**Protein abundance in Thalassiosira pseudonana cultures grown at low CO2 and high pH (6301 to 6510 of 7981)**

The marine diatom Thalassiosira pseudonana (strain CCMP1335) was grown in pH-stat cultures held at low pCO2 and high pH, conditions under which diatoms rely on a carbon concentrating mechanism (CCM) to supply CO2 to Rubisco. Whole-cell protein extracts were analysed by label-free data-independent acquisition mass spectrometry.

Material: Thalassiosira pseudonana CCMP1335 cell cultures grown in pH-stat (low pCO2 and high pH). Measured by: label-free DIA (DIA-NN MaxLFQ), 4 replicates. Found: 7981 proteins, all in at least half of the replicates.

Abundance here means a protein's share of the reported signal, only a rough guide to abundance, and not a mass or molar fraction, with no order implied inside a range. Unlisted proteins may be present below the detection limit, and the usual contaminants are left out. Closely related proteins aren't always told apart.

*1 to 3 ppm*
gene	protein
ANX1	Annexin
bZIP5	BZIP domain-containing protein
GOX	Glycolate oxidase
lhcx5	Fucoxanthin chlorophyll a/c protein, LI818 clade
rpoD_3	Plastid RNA polymerase sigma factor
SAT1	serine O-acetyltransferase
THAPSDRAFT_10201	Thioesterase domain-containing protein
THAPSDRAFT_10465	Uncharacterized protein
THAPSDRAFT_1055	Uncharacterized protein
THAPSDRAFT_10554	Pentacotripeptide-repeat region of PRORP domain-containing protein
THAPSDRAFT_11172	Uncharacterized protein
THAPSDRAFT_11191	Uncharacterized protein
THAPSDRAFT_11306	Uncharacterized protein
THAPSDRAFT_11341	Aminotransferase class I/classII large domain-containing protein
THAPSDRAFT_11480	non-specific serine/threonine protein kinase
THAPSDRAFT_11667	HSF-type DNA-binding domain-containing protein
THAPSDRAFT_11757	EF-hand domain-containing protein
THAPSDRAFT_11905	Calcineurin-like phosphoesterase domain-containing protein
THAPSDRAFT_1197	EamA domain-containing protein
THAPSDRAFT_12645	Myosin motor domain-containing protein
THAPSDRAFT_1357	peptidylprolyl isomerase
THAPSDRAFT_14942	Kinesin-like protein
THAPSDRAFT_15537	Kinesin-like protein
THAPSDRAFT_15610	Kinesin-like protein
THAPSDRAFT_16656	Manganese-dependent ADP-ribose/CDP-alcohol diphosphatase
THAPSDRAFT_16912	Inositol-1-monophosphatase
THAPSDRAFT_1701	Uncharacterized protein
THAPSDRAFT_1871	HMG box domain-containing protein
THAPSDRAFT_19421	HECT domain-containing protein
THAPSDRAFT_2064	Uncharacterized protein
THAPSDRAFT_20640	C3H1-type domain-containing protein
THAPSDRAFT_20734	Polymerase nucleotidyl transferase domain-containing protein
THAPSDRAFT_20821	SCP domain-containing protein
THAPSDRAFT_20979	Uncharacterized protein
THAPSDRAFT_21040	UBA domain-containing protein
THAPSDRAFT_21092	Uncharacterized protein
THAPSDRAFT_21098	Peptidase S54 rhomboid domain-containing protein
THAPSDRAFT_21138	Strawberry notch AAA domain-containing protein
THAPSDRAFT_2130	Uncharacterized protein
THAPSDRAFT_2131	Orc1-like AAA ATPase domain-containing protein
THAPSDRAFT_21344	Transketolase-like pyrimidine-binding domain-containing protein
THAPSDRAFT_21681	Uncharacterized protein
THAPSDRAFT_21713	FAD-binding domain-containing protein
THAPSDRAFT_21825	Uncharacterized protein
THAPSDRAFT_21879	Uncharacterized protein
THAPSDRAFT_2194	Endonuclease/exonuclease/phosphatase domain-containing protein
THAPSDRAFT_22139	DNA (cytosine-5-)-methyltransferase
THAPSDRAFT_22283	NIPSNAP domain-containing protein
THAPSDRAFT_22524	Gfo/Idh/MocA-like oxidoreductase N-terminal domain-containing protein
THAPSDRAFT_22686	Uncharacterized protein
THAPSDRAFT_2272	Methyltransferase domain-containing protein
THAPSDRAFT_22742	Alkaline phosphatase
THAPSDRAFT_22928	Uncharacterized protein
THAPSDRAFT_22932	HSF-type DNA-binding domain-containing protein
THAPSDRAFT_22944	Uncharacterized protein
THAPSDRAFT_2295	HD domain-containing protein
THAPSDRAFT_22996	Proteasome endopeptidase complex
THAPSDRAFT_23137	Uncharacterized protein
THAPSDRAFT_23159	Uncharacterized protein
THAPSDRAFT_233	Delta carbonic anhydrase
THAPSDRAFT_23740	Uncharacterized protein
THAPSDRAFT_23751	tRNA(Phe) 7-[(3-amino-3-carboxypropyl)-4-demethylwyosine(37)-N(4)]-methyltransferase
THAPSDRAFT_23887	Pentacotripeptide-repeat region of PRORP domain-containing protein
THAPSDRAFT_23906	Uncharacterized protein
THAPSDRAFT_23941	Uncharacterized protein
THAPSDRAFT_24108	EGF-like domain-containing protein
THAPSDRAFT_24207	Uncharacterized protein
THAPSDRAFT_24273	Uncharacterized protein
THAPSDRAFT_24313	Uncharacterized protein
THAPSDRAFT_24319	Uncharacterized protein
THAPSDRAFT_24413	Phospholipid:diacylglycerol acyltransferase
THAPSDRAFT_24483	SAP domain-containing protein
THAPSDRAFT_24496	Uncharacterized protein
THAPSDRAFT_24542	Calcineurin-like phosphoesterase domain-containing protein
THAPSDRAFT_24580	MYND-type domain-containing protein
THAPSDRAFT_24623	SET domain-containing protein
THAPSDRAFT_24656	RanBP2-type domain-containing protein
THAPSDRAFT_24722	HECT domain-containing protein
THAPSDRAFT_24947	Palmitoyltransferase
THAPSDRAFT_24988	SET domain-containing protein
THAPSDRAFT_25098	HMG box domain-containing protein
THAPSDRAFT_25125	J domain-containing protein
THAPSDRAFT_25133	HMG box domain-containing protein
THAPSDRAFT_25143	DUF1415 domain-containing protein
THAPSDRAFT_25224	Autophagy-related protein 13 N-terminal domain-containing protein
THAPSDRAFT_25480	Myb-like domain-containing protein
THAPSDRAFT_25509	Uncharacterized protein
THAPSDRAFT_25621	Transmembrane protein
THAPSDRAFT_25626	Uncharacterized protein
THAPSDRAFT_25640	Cation-transporting P-type ATPase C-terminal domain-containing protein
THAPSDRAFT_25742	Uncharacterized protein
THAPSDRAFT_2575	non-specific serine/threonine protein kinase
THAPSDRAFT_25783	Uncharacterized protein
THAPSDRAFT_25786	Uncharacterized protein
THAPSDRAFT_25793	Uncharacterized protein
THAPSDRAFT_25838	Uncharacterized protein
THAPSDRAFT_25873	WRKY19-like zinc finger domain-containing protein
THAPSDRAFT_2593	Uncharacterized protein
THAPSDRAFT_260604	Radical S-adenosyl methionine domain-containing protein 1, mitochondrial
THAPSDRAFT_260816	Diacylglycerol kinase
THAPSDRAFT_260919	phosphoglycerate mutase (2,3-diphosphoglycerate-dependent)
THAPSDRAFT_2613	Uncharacterized protein
THAPSDRAFT_261310	Amine oxidase domain-containing protein
THAPSDRAFT_262573	Gamma-glutamyltransferase
THAPSDRAFT_262926	phenylalanine--tRNA ligase
THAPSDRAFT_263403	Glutamine amidotransferase type-2 domain-containing protein
THAPSDRAFT_263721	Lipase maturation factor
THAPSDRAFT_263836	Gamma-glutamyltransferase
THAPSDRAFT_264058	Phosphatase 2A (PP2A) regulatory subunit B-like protein-like protein
THAPSDRAFT_264295	PPM-type phosphatase domain-containing protein
THAPSDRAFT_264653	Orc1-like AAA ATPase domain-containing protein
THAPSDRAFT_264679	Phosphatidylinositol phosphatase
THAPSDRAFT_264834	Helicase-associated domain-containing protein
THAPSDRAFT_268234	Carbohydrate-binding module family 96 domain-containing protein
THAPSDRAFT_268461	Ornithine cyclodeaminase
THAPSDRAFT_268652	Autophagy-related protein 11 C-terminal domain-containing protein
THAPSDRAFT_268740	PDEase domain-containing protein
THAPSDRAFT_269421	Fe2OG dioxygenase domain-containing protein
THAPSDRAFT_269662	Succinylglutamate desuccinylase/Aspartoacylase catalytic domain-containing protein
THAPSDRAFT_2808	Protein kinase domain-containing protein
THAPSDRAFT_2824	Sulfatase N-terminal domain-containing protein
THAPSDRAFT_30178	NAD(P)H-hydrate epimerase
THAPSDRAFT_31226	Transporter
THAPSDRAFT_3142	Mitochondrial carrier-like protein
THAPSDRAFT_31515	CCHC-type domain-containing protein
THAPSDRAFT_31710	Serine/threonine-protein kinase RIO1
THAPSDRAFT_32191	Vacuolar-sorting protein SNF8
THAPSDRAFT_32706	Sugar phosphate transporter domain-containing protein
THAPSDRAFT_33407	PAS domain-containing protein
THAPSDRAFT_34058	Methyltransferase small domain-containing protein
THAPSDRAFT_34340	Thioredoxin domain-containing protein
THAPSDRAFT_3435	Peptidyl-prolyl cis-trans isomerase
THAPSDRAFT_34855	AB hydrolase-1 domain-containing protein
THAPSDRAFT_35200	peptidylprolyl isomerase
THAPSDRAFT_3524	Mitochondrial carrier protein
THAPSDRAFT_3630	C2 domain-containing protein
THAPSDRAFT_36345	RNA polymerase sigma-70 domain-containing protein
THAPSDRAFT_36411	Probable protein kinase
THAPSDRAFT_37638	Uncharacterized protein
THAPSDRAFT_37862	Protein kinase domain-containing protein
THAPSDRAFT_38609	Histone deacetylase Rpd3 HDA2 HDA1 HDAC HD2
THAPSDRAFT_3863	FAD dependent oxidoreductase domain-containing protein
THAPSDRAFT_3934	non-specific serine/threonine protein kinase
THAPSDRAFT_40293	Thioredoxin domain-containing protein
THAPSDRAFT_42533	carnosine N-methyltransferase
THAPSDRAFT_4321	Uncharacterized protein
THAPSDRAFT_4336	Fe2OG dioxygenase domain-containing protein
THAPSDRAFT_444	Uncharacterized protein
THAPSDRAFT_4460	Uncharacterized protein
THAPSDRAFT_4666	Response regulatory domain-containing protein
THAPSDRAFT_5193	Microbial-type PARG catalytic domain-containing protein
THAPSDRAFT_5295	Uncharacterized protein
THAPSDRAFT_5337	Uncharacterized protein
THAPSDRAFT_5885	S-adenosylmethionine-dependent methyltransferase domain-containing protein
THAPSDRAFT_5922	Uncharacterized protein
THAPSDRAFT_6151	Uncharacterized protein
THAPSDRAFT_6190	JmjC domain-containing protein
THAPSDRAFT_6558	RING-type domain-containing protein
THAPSDRAFT_7376	Uncharacterized protein
THAPSDRAFT_7453	tRNA/rRNA methyltransferase SpoU type domain-containing protein
THAPSDRAFT_7536	Sulfotransferase domain-containing protein
THAPSDRAFT_7794	Uncharacterized protein
THAPSDRAFT_7830	G-protein coupled receptors family 3 profile domain-containing protein
THAPSDRAFT_8006	MYND-type domain-containing protein
THAPSDRAFT_8129	Uncharacterized protein
THAPSDRAFT_8148	ABC1 atypical kinase-like domain-containing protein
THAPSDRAFT_8181	Uncharacterized protein
THAPSDRAFT_8227	Uncharacterized protein
THAPSDRAFT_8429	NAD-dependent epimerase/dehydratase domain-containing protein
THAPSDRAFT_8680	Pseudouridine synthase RsuA/RluA-like domain-containing protein
THAPSDRAFT_8773	Uncharacterized protein
THAPSDRAFT_8777	SPX domain-containing protein
THAPSDRAFT_900	Pop1 N-terminal domain-containing protein
THAPSDRAFT_9055	Uncharacterized protein
THAPSDRAFT_9111	DUF6824 domain-containing protein
THAPSDRAFT_9163	FAD/NAD(P)-binding domain-containing protein
THAPSDRAFT_9246	Uncharacterized protein
THAPSDRAFT_9401	Uncharacterized protein
THAPSDRAFT_9432	SCP domain-containing protein
THAPSDRAFT_9460	CCHC-type domain-containing protein
THAPSDRAFT_957	3'-5' exonuclease domain-containing protein
THAPSDRAFT_9577	Adaptor protein ClpS core domain-containing protein
THAPSDRAFT_972	UDP-N-acetylglucosamine transferase subunit ALG13
THAPSDRAFT_bd1214	Kinesin-like protein
THAPSDRAFT_bd1893	Ricin B lectin domain-containing protein
THAPSDRAFT_bd793	Uncharacterized protein
THAPSDRAFT_bd807	Cytochrome b561 domain-containing protein
THAPSDRAFT_bd843	DNA polymerase alpha catalytic subunit N-terminal domain-containing protein
THAPSDRAFT_bd870	Uncharacterized protein
THAPSDRAFT_bd950	protein xylosyltransferase
THAPS_10881	Uncharacterized protein
THAPS_10892	TLC domain-containing protein
THAPS_10903	Uncharacterized protein
THAPS_10975	Uncharacterized protein
THAPS_17271	Ribosomal RNA methyltransferase FtsJ domain-containing protein
THAPS_23381	Uncharacterized protein
THAPS_23461	Exportin-1/Importin-beta-like domain-containing protein
THAPS_23548	Uncharacterized protein
THAPS_25314	Uncharacterized protein
THAPS_25396	Uncharacterized protein
THAPS_25430	Uncharacterized protein
THAPS_269231	Transporter belonging to the MFS superfamily
THAPS_35356	Uncharacterized protein
THAPS_35501	Uncharacterized protein
THAPS_38111	Mitochondrial carrier protein
THAPS_6800	Uncharacterized protein
THAPS_6807	Uncharacterized protein
THAPS_7089	Mediator of RNA polymerase II transcription subunit 4
THAPS_7141	DEP domain-containing protein
THAPS_7143	Uncharacterized protein